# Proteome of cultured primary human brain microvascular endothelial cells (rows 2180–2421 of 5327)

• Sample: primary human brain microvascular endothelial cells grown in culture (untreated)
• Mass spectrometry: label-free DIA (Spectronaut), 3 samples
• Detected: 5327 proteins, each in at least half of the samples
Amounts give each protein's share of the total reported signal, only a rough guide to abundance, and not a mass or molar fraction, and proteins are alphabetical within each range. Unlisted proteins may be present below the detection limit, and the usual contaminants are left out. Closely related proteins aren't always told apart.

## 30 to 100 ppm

| Symbol | Name |
| --- | --- |
| ACSL1 | Long-chain-fatty-acid--CoA ligase 1 |
| ACVRL1 | Activin receptor type-1-like |
| ADD3 | Gamma-adducin |
| ADI1 | Acireductone dioxygenase |
| ADPGK | ADP-dependent glucokinase |
| AFAP1 | Actin filament-associated protein 1 |
| AIDA | Axin interactor, dorsalization-associated protein |
| ALDH6A1 | Methylmalonate-semialdehyde/malonate-semialdehyde dehydrogenase [acylating], mitochondrial |
| ALG1 | Chitobiosyldiphosphodolichol beta-mannosyltransferase |
| ALG2 | Alpha-1,3/1,6-mannosyltransferase ALG2 |
| ARL6IP1 | ADP-ribosylation factor-like protein 6-interacting protein 1 |
| ARPP19 | cAMP-regulated phosphoprotein 19 |
| ASMTL | Probable bifunctional dTTP/UTP pyrophosphatase/methyltransferase protein |
| BABAM2 | BRISC and BRCA1-A complex member 2 |
| BCL10 | B-cell lymphoma/leukemia 10 |
| BCS1L | Mitochondrial chaperone BCS1 |
| BDH2 | Dehydrogenase/reductase SDR family member 6 |
| BTF3L4 | Transcription factor BTF3 homolog 4 |
| C11orf68 | UPF0696 protein C11orf68 |
| CAVIN3 | Caveolae-associated protein 3 |
| CBX1 | Chromobox protein homolog 1 |
| CCDC93 | Coiled-coil domain-containing protein 93 |
| CD47 | Leukocyte surface antigen CD47 |
| CDC73 | Parafibromin |
| CDH13 | Cadherin-13 |
| CFAP20 | Cilia- and flagella-associated protein 20 |
| CGNL1 | Cingulin-like protein 1 |
| CHMP1A | Charged multivesicular body protein 1a |
| CHMP3 | Charged multivesicular body protein 3 |
| CIAO1 | Probable cytosolic iron-sulfur protein assembly protein CIAO1 |
| COASY | Bifunctional coenzyme A synthase |
| COL4A1 | Collagen alpha-1(IV) chain |
| COMMD3 | COMM domain-containing protein 3 |
| CRYL1 | Lambda-crystallin homolog |
| CWC15 | Spliceosome-associated protein CWC15 homolog |
| CYB5R1 | NADH-cytochrome b5 reductase 1 |
| DDB2 | DNA damage-binding protein 2 |
| DDX58 |  |
| DERA | Deoxyribose-phosphate aldolase |
| DGKA | Diacylglycerol kinase alpha |
| DGLUCY | D-glutamate cyclase, mitochondrial |
| DHX29 | ATP-dependent RNA helicase DHX29 |
| DHX57 | Putative ATP-dependent RNA helicase DHX57 |
| DNAJA3 | DnaJ homolog subfamily A member 3, mitochondrial |
| DNASE1L1 | Deoxyribonuclease-1-like 1 |
| DR1 | Protein Dr1 |
| ECHDC1 | Ethylmalonyl-CoA decarboxylase |
| EIF2B2 | Translation initiation factor eIF2B subunit beta |
| EIF2B3 | Translation initiation factor eIF2B subunit gamma |
| EIF2B5 | Translation initiation factor eIF2B subunit epsilon |
| ELP1 | Elongator complex protein 1 |
| ENSA | Alpha-endosulfine |
| EPHB4 | Ephrin type-B receptor 4 |
| EPN1 | Epsin-1 |
| ERC1 | ELKS/Rab6-interacting/CAST family member 1 |
| EXOC1 | Exocyst complex component 1 |
| EXOC8 | Exocyst complex component 8 |
| FAM162A | Protein FAM162A |
| FAM3C | Protein FAM3C |
| FAR1 | Fatty acyl-CoA reductase 1 |
| FCGRT | IgG receptor FcRn large subunit p51 |
| FHL3 | Four and a half LIM domains protein 3 |
| FNDC3A | Fibronectin type-III domain-containing protein 3A |
| FNTA | Protein farnesyltransferase/geranylgeranyltransferase type-1 subunit alpha |
| FOXK1 | Forkhead box protein K1 |
| FRYL | Protein furry homolog-like |
| FUT8 | Alpha-(1,6)-fucosyltransferase |
| FXR2 | RNA-binding protein FXR2 |
| FYCO1 | FYVE and coiled-coil domain-containing protein 1 |
| GAK | Cyclin-G-associated kinase |
| GET4 | Golgi to ER traffic protein 4 homolog |
| GLCE | D-glucuronyl C5-epimerase |
| GMDS | GDP-mannose 4,6 dehydratase |
| GMPR | GMP reductase 1 |
| GNAQ | Guanine nucleotide-binding protein G(q) subunit alpha |
| GOLGA4 | Golgin subfamily A member 4 |
| GOLT1B | Vesicle transport protein GOT1B |
| GPAA1 | GPI-anchor transamidase component GPAA1 |
| GPKOW | G-patch domain and KOW motifs-containing protein |
| GRSF1 | G-rich sequence factor 1 |
| GTF2F2 | General transcription factor IIF subunit 2 |
| GUK1 | Guanylate kinase |
| H2AC21 | Histone H2A type 2-B |
| HADH | Hydroxyacyl-coenzyme A dehydrogenase, mitochondrial |
| HAGH | Hydroxyacylglutathione hydrolase, mitochondrial |
| HK2 | Hexokinase-2 |
| HMGCL | Hydroxymethylglutaryl-CoA lyase, mitochondrial |
| HNRNPH2 | Heterogeneous nuclear ribonucleoprotein H2 |
| HSPA14 | Heat shock 70 kDa protein 14 |
| HSPBP1 | Hsp70-binding protein 1 |
| HYI | Putative hydroxypyruvate isomerase |
| IDI1 | Isopentenyl-diphosphate Delta-isomerase 1 |
| ILKAP | Integrin-linked kinase-associated serine/threonine phosphatase 2C |
| INPPL1 | Phosphatidylinositol 3,4,5-trisphosphate 5-phosphatase 2 |
| ISG15 | Ubiquitin-like protein ISG15 |
| LGALS9 | Galectin-9 |
| LIMCH1 | LIM and calponin homology domains-containing protein 1 |
| LIN7C | Protein lin-7 homolog C |
| LMAN2L | VIP36-like protein |
| LMF2 | Lipase maturation factor 2 |
| LNPEP | Leucyl-cystinyl aminopeptidase |
| LRWD1 | Leucine-rich repeat and WD repeat-containing protein 1 |
| LUC7L | Putative RNA-binding protein Luc7-like 1 |
| LUC7L3 | Luc7-like protein 3 |
| M6PR | Cation-dependent mannose-6-phosphate receptor |
| MCCC2 | Methylcrotonoyl-CoA carboxylase beta chain, mitochondrial |
| MEMO1 | Protein MEMO1 |
| METAP1 | Methionine aminopeptidase 1 |
| MGAT2 | Alpha-1,6-mannosyl-glycoprotein 2-beta-N-acetylglucosaminyltransferase |
| MGLL | Monoglyceride lipase |
| MIEN1 | Migration and invasion enhancer 1 |
| MMUT | Methylmalonyl-CoA mutase, mitochondrial |
| MRI1 | Methylthioribose-1-phosphate isomerase |
| MRPL1 | Large ribosomal subunit protein uL1m |
| MRPL11 | Large ribosomal subunit protein uL11m |
| MRPL44 | Large ribosomal subunit protein mL44 |
| MRPL50 | Large ribosomal subunit protein mL50 |
| MRPL58 | Large ribosomal subunit protein mL62 |
| MRPS34 | Small ribosomal subunit protein mS34 |
| MRPS36 |  |
| MRPS9 | Small ribosomal subunit protein uS9m |
| MSH2 | DNA mismatch repair protein Msh2 |
| MTCH1 | Mitochondrial carrier homolog 1 |
| MTMR6 | Phosphatidylinositol-3,5-bisphosphate 3-phosphatase MTMR6 |
| MTOR | Serine/threonine-protein kinase mTOR |
| NAPG | Gamma-soluble NSF attachment protein |
| NDUFA12 | NADH dehydrogenase [ubiquinone] 1 alpha subcomplex subunit 12 |
| NDUFAF2 | NADH dehydrogenase [ubiquinone] 1 alpha subcomplex assembly factor 2 |
| NDUFB11 | NADH dehydrogenase [ubiquinone] 1 beta subcomplex subunit 11, mitochondrial |
| NDUFS5 | NADH dehydrogenase [ubiquinone] iron-sulfur protein 5 |
| NHP2 | H/ACA ribonucleoprotein complex subunit 2 |
| NIPSNAP1 | Protein NipSnap homolog 1 |
| NIPSNAP2 | Protein NipSnap homolog 2 |
| NRBP1 | Nuclear receptor-binding protein |
| NRCAM | Neuronal cell adhesion molecule |
| NUDT16 | U8 snoRNA-decapping enzyme |
| NUP188 | Nucleoporin NUP188 |
| NUP35 | Nucleoporin NUP35 |
| NUP43 | Nucleoporin Nup43 |
| NUP85 | Nuclear pore complex protein Nup85 |
| OGT | UDP-N-acetylglucosamine--peptide N-acetylglucosaminyltransferase 110 kDa subunit |
| PARVA | Alpha-parvin |
| PCDH1 | Protocadherin-1 |
| PDCL3 | Phosducin-like protein 3 |
| PDXK | Pyridoxal kinase |
| PHLDB1 | Pleckstrin homology-like domain family B member 1 |
| PI4K2A | Phosphatidylinositol 4-kinase type 2-alpha |
| PIGS | GPI-anchor transamidase component PIGS |
| PIK3R4 | Phosphoinositide 3-kinase regulatory subunit 4 |
| PKN2 | Serine/threonine-protein kinase N2 |
| PLRG1 | Pleiotropic regulator 1 |
| PNPO | Pyridoxine-5'-phosphate oxidase |
| POLR1C | DNA-directed RNA polymerases I and III subunit RPAC1 |
| PPAT | Amidophosphoribosyltransferase |
| PPIL1 | Peptidyl-prolyl cis-trans isomerase-like 1 |
| PPP2R5E | Serine/threonine-protein phosphatase 2A 56 kDa regulatory subunit epsilon isoform |
| PRAF2 | PRA1 family protein 2 |
| PREX1 | Phosphatidylinositol 3,4,5-trisphosphate-dependent Rac exchanger 1 protein |
| PRKD2 | Serine/threonine-protein kinase D2 |
| PSME4 | Proteasome activator complex subunit 4 |
| PSMF1 | Proteasome inhibitor PI31 subunit |
| PTGS1 | Prostaglandin G/H synthase 1 |
| PTRHD1 | Putative peptidyl-tRNA hydrolase PTRHD1 |
| PUM1 | Pumilio homolog 1 |
| PVR | Poliovirus receptor |
| RAB3GAP1 | Rab3 GTPase-activating protein catalytic subunit |
| RAB5B | Ras-related protein Rab-5B |
| RABGAP1 | Rab GTPase-activating protein 1 |
| RAD21 | Double-strand-break repair protein rad21 homolog |
| RASA1 | Ras GTPase-activating protein 1 |
| RBM8A | RNA-binding protein 8A |
| RETSAT | All-trans-retinol 13,14-reductase |
| RFC4 | Replication factor C subunit 4 |
| RMDN3 | Regulator of microtubule dynamics protein 3 |
| RNF40 | E3 ubiquitin-protein ligase BRE1B |
| RNPS1 | RNA-binding protein with serine-rich domain 1 |
| RPA3 | Replication protein A 14 kDa subunit |
| RPL7L1 | Ribosomal protein uL30-like |
| SAR1B | Small COPII coat GTPase SAR1B |
| SEC24B | Protein transport protein Sec24B |
| SELENOH | Selenoprotein H |
| SELENON | Selenoprotein N |
| SHPK | Sedoheptulokinase |
| SIGMAR1 | Sigma non-opioid intracellular receptor 1 |
| SLC25A12 | Electrogenic aspartate/glutamate antiporter SLC25A12, mitochondrial |
| SLC35B2 | Adenosine 3'-phospho 5'-phosphosulfate transporter 1 |
| SLC44A1 | Choline transporter-like protein 1 |
| SLC9A3R2 |  |
| SMAD2 | Mothers against decapentaplegic homolog 2 |
| SMTN | Smoothelin |
| SNAP29 | Synaptosomal-associated protein 29 |
| SNCG | Gamma-synuclein |
| SOD2 | Superoxide dismutase [Mn], mitochondrial |
| SORBS3 | Vinexin |
| SRGAP2 | SLIT-ROBO Rho GTPase-activating protein 2 |
| STING1 | Stimulator of interferon genes protein |
| STRN4 | Striatin-4 |
| SUPT5H | Transcription elongation factor SPT5 |
| SYNE3 | Nesprin-3 |
| TARS3 | Threonine--tRNA ligase 2, cytoplasmic |
| TBCE | Tubulin-specific chaperone E |
| TBK1 | Serine/threonine-protein kinase TBK1 |
| TCAF2 | TRPM8 channel-associated factor 2 |
| TCOF1 | Treacle protein |
| TGFB1 | Transforming growth factor beta-1 proprotein |
| TIAL1 | Nucleolysin TIAR |
| TMED2 | Transmembrane emp24 domain-containing protein 2 |
| TNS1 | Tensin-1 |
| TRIM16 | Tripartite motif-containing protein 16 |
| TRIM22 | E3 ubiquitin-protein ligase TRIM22 |
| TRIP4 | Activating signal cointegrator 1 |
| TRMT1 | tRNA (guanine(26)-N(2))-dimethyltransferase |
| TRMT10C | tRNA methyltransferase 10 homolog C |
| TSPAN14 | Tetraspanin-14 |
| TSPO |  |
| TTC9C | Tetratricopeptide repeat protein 9C |
| TXNDC9 | Thioredoxin domain-containing protein 9 |
| UACA | Uveal autoantigen with coiled-coil domains and ankyrin repeats |
| UTP20 | Small subunit processome component 20 homolog |
| VAMP5 | Vesicle-associated membrane protein 5 |
| VAPB | Vesicle-associated membrane protein-associated protein B/C |
| VPS33B | Vacuolar protein sorting-associated protein 33B |
| VPS35L | VPS35 endosomal protein-sorting factor-like |
| VPS45 | Vacuolar protein sorting-associated protein 45 |
| VPS4A | Vacuolar protein sorting-associated protein 4A |
| XPO5 | Exportin-5 |
| XXYLT1 | Xyloside xylosyltransferase 1 |
| YIF1B | Protein YIF1B |
| ZC3H14 | Zinc finger CCCH domain-containing protein 14 |
| ZDHHC13 | Palmitoyltransferase ZDHHC13 |
| ZFPL1 | Zinc finger protein-like 1 |
| ZNF638 | Zinc finger protein 638 |

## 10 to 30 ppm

| Gene name | Protein |
| --- | --- |
| AKT1S1 | Proline-rich AKT1 substrate 1 |
| ARHGAP31 | Rho GTPase-activating protein 31 |
| CD99 | CD99 antigen |
| CSNK1A1 | Casein kinase I isoform alpha |
| CUTA | Protein CutA |
| CYP51A1 | Lanosterol 14-alpha demethylase |
| NUDT2 | Bis(5'-nucleosyl)-tetraphosphatase [asymmetrical] |
| RPP30 | Ribonuclease P protein subunit p30 |
| TMEM263 | Transmembrane protein 263 |
| UQCR10 | Cytochrome b-c1 complex subunit 9 |